Title: ZNF667, Zinc finger protein 667, Homo sapiens

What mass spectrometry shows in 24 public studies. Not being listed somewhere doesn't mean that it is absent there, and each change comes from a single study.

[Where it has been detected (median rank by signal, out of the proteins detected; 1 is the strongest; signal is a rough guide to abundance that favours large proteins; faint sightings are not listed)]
- D283 Med cells; no. 2900 of 9600 (1 study)
- Merkel cell carcinoma xenograft tumor (Homo sapiens with Mus musculus); no. 3900 of 11000 (1 study)
- KCNR cells; no. 4100 of 8700 (1 study)
- medulloblastoma; no. 4500 of 8200 (1 study)
- medulloblastoma tumor; no. 4500 of 8300 (1 study)
- CD34+ hematopoietic stem/progenitor cells; no. 4200 of 7000 (1 study)
- granulosa cells; no. 3900 of 5700 (1 study)
- skin tumor; no. 4200 of 6500 (1 study)
- SH-SY5Y cells; no. 5300 of 9400 (1 study)
- cancer cell lines; no. 4800 of 7300 (1 study)
- trophectoderm-like cells; no. 5200 of 8600 (1 study)
- LNCaP AI cells; no. 4700 of 6700 (1 study)
- mesenchymal stem cells; no. 5000 of 7500 (1 study)
- embryoid bodies; no. 5800 of 9500 (1 study)
- HEK293 cells; no. 5600 of 8700 (1 study)
- MAST109 cells; no. 5600 of 8700 (1 study)
- iPSC-derived dopaminergic neurons; no. 5700 of 8800 (1 study)
- induced pluripotent stem cells; no. 6100 of 9600 (3 studies, 5000 to 6500)
- iPSC-derived cardiomyocytes; no. 6600 of 11000 (1 study)
- NCI-H660 cells; no. 6600 of 9500 (1 study)
- MDA-MB-468 cells; no. 7500 of 11000 (1 study)

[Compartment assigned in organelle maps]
- nucleus; NCI-H1975 cells, NCI-H2009 cells

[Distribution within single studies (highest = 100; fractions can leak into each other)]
- NALL-1 cells 100, NALM-16 cells 67, REH cells 52, TMD5 cells 51, down to MOLT-3 cells 12

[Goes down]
- induced hepatocytes differentiated from human iPSCs in culture vs human induced pluripotent stem cells; induced hepatocytes vs iPSCs, both control: quantified only in iPSC control (n=5)
- human induced pluripotent stem cells 201B7 vs human dermal fibroblasts HDF1388 in culture; iPSC 201B7 vs parental dermal fibroblasts: 2.3-fold (n=3)
- human induced pluripotent stem cells differentiated into keratinocytes in culture; day 17 of differentiation vs day 0: 2.6-fold (n=5)
- human naive pluripotent stem cells differentiated in 2D culture toward trophectoderm; 2% DMSO vs N2B27 medium without DMSO: 1.6-fold
- human VCaP prostate cancer cells after 2 days in hormone-deprived medium; 1 nM R1881 for 28 h vs DMSO: 2.1-fold (n=3)